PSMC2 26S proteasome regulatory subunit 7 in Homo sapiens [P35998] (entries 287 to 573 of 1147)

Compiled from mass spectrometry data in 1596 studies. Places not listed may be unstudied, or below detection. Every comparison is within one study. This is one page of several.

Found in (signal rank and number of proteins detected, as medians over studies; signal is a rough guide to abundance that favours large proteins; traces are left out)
red blood cells  rank 180 of 760 (5 studies, 100 to 250)
HepG2 cells  rank 500 of 5800 (21 studies, middle half 330 to 720)
differentiated neurons  rank 370 of 3200 (1 study)
A549-ACE2 cells (Homo sapiens with Severe acute respiratory syndrome coronavirus 2)  rank 490 of 5700 (3 studies, 440 to 800)
H4 cells  rank 470 of 5100 (1 study)
pancreatic cancer cells  rank 520 of 6300 (3 studies, 200 to 680)
DLD-1 cells  rank 400 of 3800 (9 studies, middle half 370 to 490)
internal thoracic artery endothelial cells  rank 360 of 3000 (1 study)
cardiac endothelial cells  rank 600 of 8400 (1 study)
NCI-H1650 cells  rank 380 of 3300 (1 study)
PC-3 and PC-3M cells  rank 340 of 2600 (1 study)
A-498 cells  rank 480 of 5300 (2 studies, 400 to 570)
endothelial colony forming cells  rank 600 of 8300 (1 study)
MM6 cells  rank 510 of 5900 (1 study)
SD-1 cells  rank 500 of 5700 (1 study)
lung microvascular endothelial cells  rank 450 of 4600 (1 study)
lung endothelial cells  rank 610 of 8500 (1 study)
Ishikawa cells  rank 490 of 5400 (2 studies, 420 to 560)
T47D cells  rank 440 of 4300 (8 studies, middle half 390 to 540)
786-O cells  rank 270 of 1600 (3 studies, 260 to 380)
endothelial cells  rank 340 of 2700 (2 studies, 240 to 450)
meibomian gland carcinoma cells  rank 410 of 3800 (1 study)
kidney endothelial cells  rank 620 of 8500 (1 study)
ACHN cells  rank 390 of 3400 (1 study)
K562 cells  rank 520 of 5900 (24 studies, middle half 370 to 650)
Caco-2 cells  rank 460 of 4500 (7 studies, 290 to 940)
LOUCY cells  rank 410 of 3600 (1 study)
WPMY-1 cells  rank 380 of 3100 (1 study)
CCRF-CEM cells  rank 410 of 3600 (1 study)
N/TERT keratinocytes  rank 470 of 4700 (1 study)
embryo  rank 240 of 1200 (1 study)
Calu-3 cells  rank 590 of 7400 (2 studies, 470 to 720)
neural progenitor cells  rank 430 of 4000 (6 studies, 350 to 1000)
SIG-M5 cells  rank 530 of 5800 (1 study)
HEL92.1.7 cells  rank 530 of 5800 (1 study)
SeAx cells  rank 410 of 3500 (1 study)
Expi293F cells  rank 400 of 3400 (1 study)
SW48 cells  rank 400 of 3400 (1 study)
HPAF-II cells  rank 430 of 3800 (2 studies, 360 to 500)
THP-1 cells (Homo sapiens with Semliki Forest virus)  rank 490 of 4900 (1 study)
Huh1 cells  rank 530 of 5900 (2 studies, 440 to 620)
LUHMES cells  rank 480 of 4700 (2 studies, 350 to 610)
liver sinusoidal endothelial cells  rank 580 of 6800 (1 study)
HEK293T cells  rank 490 of 4900 (49 studies, middle half 380 to 610)
hCMEC/D3 cells  rank 520 of 5500 (2 studies, 350 to 690)
PSN1 cells  rank 660 of 8900 (1 study)
RD cells  rank 620 of 7700 (2 studies, 590 to 640)
prostate cancer cells  rank 590 of 7100 (3 studies, 380 to 630)
granulosa cells  rank 450 of 4000 (4 studies, 390 to 690)
blood outgrowth endothelial cells  rank 640 of 8300 (1 study)
neural stem cells  rank 650 of 8400 (2 studies, 570 to 720)
myoblasts (Homo sapiens with Zika virus)  rank 400 of 3300 (1 study)
LN-18 cells  rank 340 of 2300 (1 study)
liver endothelial cells  rank 650 of 8400 (1 study)
iPSC-derived astrocytes  rank 580 of 6800 (4 studies, 370 to 690)
iPSC-derived podocytes  rank 410 of 3400 (1 study)
olfactory neuroepithelial cells  rank 380 of 2900 (1 study)
KARPAS-45 cells  rank 410 of 3400 (1 study)
Panc 10.05 cells  rank 520 of 5500 (1 study)
A431/CCKBR cells  rank 420 of 3500 (1 study)
PEER cells  rank 410 of 3400 (1 study)
A549 cells (Homo sapiens with Human adenovirus C serotype 5)  rank 530 of 5600 (1 study)
THP-1 cells (Homo sapiens with Mycobacterium marinum)  rank 390 of 3100 (1 study)
A549 cells (Homo sapiens with Severe acute respiratory syndrome coronavirus 2)  rank 460 of 4100 (4 studies, 270 to 770)
K029A cells  rank 580 of 6600 (1 study)
dentate gyrus  rank 500 of 4900 (1 study)
epidermis of skin equivalent  rank 430 of 3700 (1 study)
SW1710 cells  rank 360 of 2500 (1 study)
Tig120 fibroblasts  rank 420 of 3500 (1 study)
H1975 cells  rank 400 of 3000 (1 study)
SK-N-SH cells (Homo sapiens with West Nile virus)  rank 410 of 3200 (1 study)
BT-20 cells  rank 560 of 6000 (2 studies, 440 to 690)
iPSC-derived cardioids  rank 490 of 4600 (1 study)
RMG-1 cells  rank 360 of 2500 (1 study)
2-cell embryo  rank 570 of 6100 (1 study)
NCI-H2030 cells  rank 540 of 5600 (2 studies, 420 to 670)
MUTZ-3 cells  rank 470 of 4200 (1 study)
MV4-11 cells  rank 580 of 6300 (6 studies, 340 to 900)
EGI-1 cells  rank 560 of 5800 (1 study)
AMO-1 cells  rank 460 of 3900 (2 studies, 250 to 670)
HCC38 cells  rank 230 of 960 (1 study)
Caki-2 cells  rank 340 of 2100 (2 studies, 320 to 350)
skin organoid epidermis  rank 620 of 7100 (1 study)
HSMM-C3 cells  rank 470 of 4100 (1 study)
SET-2 cells  rank 570 of 5900 (1 study)
TIG-3 cells  rank 600 of 6700 (1 study)
SK-N-SH cells (Homo sapiens with Japanese encephalitis virus)  rank 420 of 3200 (1 study)
KG-1 cells  rank 580 of 6000 (1 study)
enteroids  rank 590 of 6300 (1 study)
iPSC-derived myoblasts  rank 560 of 5700 (1 study)
LS174T cells  rank 510 of 4700 (2 studies, 420 to 610)
bone marrow reticulocytes  rank 310 of 1700 (1 study)
SF188 cells  rank 390 of 2800 (1 study)
OVCAR-3 cells  rank 640 of 7300 (3 studies, 480 to 800)
ACH-3P cells  rank 380 of 2600 (1 study)
iPSC-derived midbrain dopaminergic neurons  rank 610 of 6800 (2 studies, 480 to 750)
cerebral thrombus  rank 170 of 530 (1 study)
germinal vesicle oocytes  rank 580 of 6000 (1 study)
aortic smooth muscle cells  rank 540 of 5300 (1 study)
KM12C cells  rank 610 of 6800 (1 study)
KURAMOCHI cells  rank 530 of 5100 (1 study)
HEK293 cells  rank 550 of 5400 (53 studies, middle half 390 to 760)
H226 cells  rank 420 of 3100 (1 study)
VM-Cub-1 cells  rank 370 of 2400 (1 study)
microglia  rank 640 of 7200 (1 study)
cerebral organoids  rank 550 of 5400 (9 studies, middle half 320 to 720)
HLE-B3 cells  rank 510 of 4600 (1 study)
ECRF24 cells  rank 430 of 3300 (1 study)
kidney tubules  rank 530 of 5000 (1 study)
SGBS preadipocytes  rank 390 of 2600 (1 study)
skeletal muscle organoids  rank 230 of 920 (1 study)
RPTEC/TERT1 cells  rank 440 of 3300 (2 studies, 390 to 480)
ovarian tumor  rank 650 of 7300 (3 studies, 540 to 880)
pleura  rank 560 of 5500 (1 study)
cultured breast cell line  rank 630 of 6900 (1 study)
iPSC-derived macrophages  rank 510 of 4500 (4 studies, 440 to 720)
A1847 cells  rank 510 of 4400 (1 study)
Huh7 cells (Homo sapiens with SARS coronavirus)  rank 620 of 6500 (1 study)
SCaBER cells  rank 560 of 5400 (1 study)
Mono-Mac-6 cells  rank 590 of 6000 (1 study)
HPB-ALL cells  rank 440 of 3200 (1 study)
2102Ep cells  rank 440 of 3200 (1 study)
LM3 cells  rank 560 of 5300 (1 study)
right atrium  rank 560 of 5200 (2 studies, 470 to 650)
HMy2.C1R cells  rank 680 of 7700 (1 study)
lymphoma cell lines  rank 740 of 9100 (1 study)
H1688 cells  rank 360 of 2200 (1 study)
SUP-T1 cells  rank 410 of 2700 (2 studies, 380 to 450)
C-28/I2 cells  rank 490 of 3800 (1 study)
THP-1 cells  rank 530 of 4400 (20 studies, middle half 460 to 600)
92-1 cells  rank 430 of 2900 (1 study)
LPS141 cells  rank 650 of 6600 (1 study)
SK-HEP-1 cells  rank 480 of 3600 (1 study)
AsPC-1 cells  rank 500 of 4000 (3 studies, 310 to 600)
myoblasts  rank 410 of 2700 (2 studies, 410 to 420)
umbilical vein endothelial cells  rank 510 of 4100 (6 studies, 250 to 710)
HFE cells  rank 330 of 1700 (1 study)
colorectal cancer organoids  rank 540 of 4600 (4 studies, 410 to 1400)
NLF cells  rank 480 of 3600 (1 study)
bone marrow stromal cells  rank 430 of 2800 (2 studies, 340 to 510)
ABC-1 cells  rank 460 of 3300 (1 study)
SU-DIPGXIII cells  rank 410 of 2600 (1 study)
hippocampal graft (Homo sapiens with Mus musculus)  rank 700 of 7600 (1 study)
mesangial cells  rank 670 of 6800 (1 study)
ChiPS4 cells  rank 500 of 3900 (1 study)
N/TERT-1 keratinocytes  rank 670 of 6900 (1 study)
iPSC-derived cardiomyocytes  rank 550 of 4600 (8 studies, middle half 500 to 610)
hepatic stellate cells  rank 650 of 6400 (1 study)
pluripotent stem cell-derived neurons  rank 520 of 4100 (1 study)
T cells  rank 500 of 3700 (7 studies, 290 to 710)
stem cell-derived cardiomyocyte aggregates  rank 510 of 4000 (1 study)
CD4+CCR6+ T cells  rank 570 of 5000 (1 study)
KM12 cells  rank 600 of 5500 (2 studies, 460 to 750)
UPMM3 cells  rank 460 of 3200 (1 study)
CD4+ T cells  rank 590 of 5200 (4 studies, 340 to 1700)
NB1 cells  rank 750 of 8300 (2 studies, 690 to 810)
SW620 cells  rank 580 of 5000 (6 studies, 400 to 650)
A375R cells  rank 620 of 5600 (1 study)
Burkitt lymphoma tumor  rank 570 of 4900 (1 study)
SK-N-SH cells  rank 470 of 3300 (1 study)
iPSC-derived astrocytes (Homo sapiens with JC polyomavirus)  rank 720 of 7600 (1 study)
cardiac fibroblasts  rank 470 of 3200 (2 studies, 430 to 500)
SKM-1 cells  rank 640 of 6000 (1 study)
HCC827 cells  rank 560 of 4500 (2 studies, 340 to 780)
activated CD4+ T cells  rank 490 of 3400 (1 study)
WaGa cells (Homo sapiens with Merkel cell polyomavirus)  rank 540 of 4200 (1 study)
hepatic progenitor cells  rank 480 of 3400 (1 study)
dermal fibroblasts  rank 610 of 5300 (10 studies, middle half 470 to 840)
MDA-MB-435 cells  rank 380 of 2000 (1 study)
LN-229 cells  rank 370 of 2000 (2 studies, 230 to 510)
conventional CD4+ T cells  rank 460 of 3000 (1 study)
AGS cells  rank 610 of 5300 (3 studies, 440 to 760)
anterior lens capsule  rank 620 of 5500 (1 study)
BE(2)-C cells  rank 620 of 5400 (2 studies, 390 to 860)
KM12L4a cells  rank 630 of 5600 (1 study)
OVCAR-8 cells  rank 660 of 6000 (3 studies, 57 to 940)
MO3.13 cells  rank 360 of 1800 (4 studies, 240 to 460)
limbal epithelial stem cells  rank 540 of 4100 (1 study)
regulatory T cells  rank 470 of 3100 (1 study)
NCI-H660 cells  rank 820 of 9500 (1 study)
MOLT-16 cells  rank 490 of 3400 (1 study)
pancreatic stellate cells  rank 440 of 2800 (2 studies, 260 to 630)
SiHa cells (Homo sapiens with Human papillomavirus type 16)  rank 530 of 3900 (1 study)
memory T cells  rank 630 of 5500 (1 study)
HPAC cells  rank 420 of 2400 (3 studies, 370 to 450)
kidney tubulointerstitium  rank 700 of 6800 (1 study)
Caki-1 cells  rank 400 of 2200 (3 studies, 360 to 460)
UPMM2 cells  rank 470 of 3000 (1 study)
coronary artery smooth muscle cells  rank 510 of 3600 (2 studies, 490 to 530)
patient-derived tumoroids  rank 700 of 6600 (1 study)
RS4;11 cells  rank 650 of 5800 (1 study)
HPDE cells  rank 430 of 2500 (1 study)
HEK293T cells (Homo sapiens with Severe acute respiratory syndrome coronavirus 2)  rank 620 of 5200 (1 study)
choroid plexus organoids  rank 680 of 6300 (1 study)
bone marrow mesenchymal stromal cells  rank 600 of 4800 (2 studies, 510 to 690)
HSB-2 cells  rank 500 of 3300 (1 study)
skin-derived mast cells  rank 550 of 4100 (1 study)
iPSC-derived microglia  rank 600 of 4800 (4 studies, 470 to 700)
SK-MEL-2 cells  rank 700 of 6600 (1 study)
pericytes  rank 700 of 6500 (1 study)
WI-38 cells  rank 440 of 2500 (1 study)
VL-17A cells  rank 680 of 6100 (1 study)
iPSC-derived endothelial cells  rank 720 of 6700 (1 study)
intrahepatic cholangiocarcinoma cell lines  rank 450 of 2700 (1 study)
Merkel cell carcinoma xenograft tumor (Homo sapiens with Mus musculus)  rank 910 of 11000 (1 study)
KG-1a cells  rank 680 of 6000 (1 study)
induced hepatocytes  rank 680 of 5900 (1 study)
CD4+ CAR-T cells  rank 630 of 5100 (1 study)
HaCaT cells (Homo sapiens with Human alphaherpesvirus 1)  rank 670 of 5800 (1 study)
NB4 cells  rank 620 of 4900 (2 studies, 570 to 670)
left atrium  rank 640 of 5300 (1 study)
cortical neurons  rank 410 of 2200 (1 study)
RPMI-8226 cells  rank 620 of 4900 (3 studies, 300 to 620)
HGEK-16 gingival keratinocytes (Homo sapiens with Aggregatibacter aphrophilus)  rank 510 of 3300 (1 study)
low-density neutrophils  rank 510 of 3200 (1 study)
KM12SM cells  rank 730 of 6700 (1 study)
lung airway cells  rank 350 of 1500 (1 study)
HGEK-16 gingival keratinocytes (Homo sapiens with Aggregatibacter aphrophilus with Aggregatibacter actinomycetemcomitans)  rank 520 of 3300 (1 study)
Hs 766T cells  rank 440 of 2400 (2 studies, 430 to 450)
PeTa cells  rank 540 of 3700 (1 study)
pheochromocytoma cells  rank 540 of 3600 (1 study)
EOL-1 cells  rank 690 of 5900 (1 study)
PLB-985 cells  rank 700 of 5900 (1 study)
cardiac organoids  rank 660 of 5200 (2 studies, 610 to 700)
OCI-AML5 cells  rank 700 of 5900 (1 study)
bone marrow leukemic blasts  rank 420 of 2200 (1 study)
PL45 cells  rank 450 of 2500 (1 study)
ALL-SIL cells  rank 520 of 3300 (1 study)
UPMD2 cells  rank 510 of 3200 (1 study)
P12-ICHIKAWA cells  rank 520 of 3300 (1 study)
CFPAC-1 cells  rank 430 of 2200 (2 studies, 420 to 430)
breast  rank 600 of 4200 (4 studies, 390 to 910)
HFF-1 cells  rank 630 of 4700 (4 studies, 480 to 730)
intestinal epithelial cell monolayers  rank 680 of 5500 (1 study)
SNU-387 cells  rank 730 of 6300 (2 studies, 460 to 1000)
intestine  rank 470 of 2600 (1 study)
blastocyst  rank 700 of 5800 (1 study)
AML blasts  rank 700 of 5800 (2 studies, 560 to 840)
podocytes  rank 480 of 2700 (2 studies, 340 to 610)
HL-60 cells  rank 630 of 4600 (6 studies, 380 to 790)
CD3+ T cells  rank 520 of 3100 (1 study)
synovial fibroblasts  rank 590 of 4100 (2 studies, 580 to 600)
HK-2 cells  rank 630 of 4600 (2 studies, 280 to 980)
pancreatic islets  rank 630 of 4700 (3 studies, 480 to 730)
naive T cells  rank 680 of 5400 (1 study)
MM.1S cells  rank 700 of 5600 (8 studies, middle half 640 to 720)
PL-21 cells  rank 700 of 5700 (1 study)
keratinocytes  rank 590 of 4100 (6 studies, 400 to 800)
SNU-475 cells  rank 300 of 1000 (1 study)
pancreatic neuroendocrine neoplasm  rank 780 of 7000 (1 study)
vertebra  rank 710 of 5700 (1 study)
HMEC-1 cells  rank 540 of 3300 (1 study)
bronchial epithelial cells  rank 570 of 3700 (3 studies, 460 to 770)
articular chondrocytes  rank 590 of 4000 (2 studies, 450 to 740)
skin fibroblasts  rank 590 of 3900 (10 studies, middle half 450 to 830)
NBL-S cells  rank 590 of 3900 (1 study)
MCF7-TR cells  rank 340 of 1300 (1 study)
UMRC-2 cells  rank 470 of 2400 (1 study)
BEAS-2B cells  rank 480 of 2500 (3 studies, 470 to 520)
BT12 cells  rank 460 of 2400 (1 study)
nasal epithelium ALI culture (Homo sapiens with Severe acute respiratory syndrome coronavirus 2)  rank 630 of 4300 (1 study)
glioblastoma tumor  rank 540 of 3100 (1 study)
coronary artery endothelial cells  rank 600 of 3900 (4 studies, 250 to 690)
lung tumor  rank 660 of 4700 (5 studies, 500 to 1300)
Huh7 cells (Homo sapiens with MERS coronavirus)  rank 800 of 6900 (1 study)
nasal epithelium ALI culture  rank 630 of 4300 (1 study)
MKN cells  rank 460 of 2200 (1 study)
glioblastoma  rank 570 of 3400 (8 studies, middle half 320 to 890)
Purkinje cells  rank 560 of 3400 (1 study)
dental pulp stem cells  rank 640 of 4400 (1 study)
THP-1 macrophages  rank 610 of 4000 (10 studies, middle half 400 to 650)
mature monocyte-derived dendritic cells (Homo sapiens with human herpesvirus 2)  rank 600 of 3800 (1 study)
ML-2 cells  rank 740 of 5800 (1 study)
astrocytes (Homo sapiens with Severe acute respiratory syndrome coronavirus 2)  rank 730 of 5600 (1 study)
liver metastasis  rank 820 of 7000 (1 study)
gingival fibroblasts (Homo sapiens with Human alphaherpesvirus 1)  rank 700 of 5200 (1 study)
mature monocyte-derived dendritic cells (Homo sapiens with human herpesvirus 1)  rank 600 of 3800 (1 study)
BPH1 cells  rank 390 of 1600 (1 study)
induced regulatory T cells  rank 580 of 3500 (1 study)
HGEK-16 gingival keratinocytes  rank 540 of 3100 (1 study)
KBM-7 cells  rank 850 of 7500 (1 study)
RERF-LC-KJ cells  rank 560 of 3300 (1 study)
foreskin fibroblasts  rank 540 of 3000 (3 studies, 380 to 770)
bronchial epithelial cells (Homo sapiens with Severe acute respiratory syndrome-related coronavirus)  rank 720 of 5400 (1 study)
MCF10A cells  rank 660 of 4500 (10 studies, middle half 490 to 840)
HEK293A cells  rank 660 of 4400 (1 study)
synovial membrane  rank 830 of 7000 (1 study)